Title: N-Acylglutamic acid

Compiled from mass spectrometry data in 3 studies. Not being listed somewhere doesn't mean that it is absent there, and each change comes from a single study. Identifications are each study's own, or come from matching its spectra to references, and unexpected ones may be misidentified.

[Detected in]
blood plasma (Homo sapiens)	1 study
NCI/ADR-RES cells (Homo sapiens)	1 study
kidney (Mus musculus)	1 study